== allB (Allantoinase), Escherichia coli ==

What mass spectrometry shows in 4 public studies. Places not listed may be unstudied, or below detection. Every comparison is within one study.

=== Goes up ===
  TMN vs water control [biofilms of Escherichia coli variant TMN_2 derived from strain Ec723]: 5.6× (n=4)
  5x rnpA49 amplification vs rnpA49 parent, both at 30 C [Escherichia coli K-12 MG1655 cultures]: 3.5× (n=2)
  5x rnpA49 amplification vs rnpA49 parent, both at 40 C [Escherichia coli K-12 MG1655 cultures]: 2× (n=2)

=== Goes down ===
  tolC ybjP double deletion vs wild type, exponential phase [Escherichia coli BW25113 cells grown in Mueller Hinton broth, exponential phase]: 3.8× (n=3)
  tolC ybjP double deletion vs wild type, stationary phase [Escherichia coli BW25113 cells grown in Mueller Hinton broth, stationary phase]: 1.6× (n=3)
  tsp deletion vs wild type [Escherichia coli K-12 MG1655 cells in late stationary phase LB culture]: 2.6× (n=3)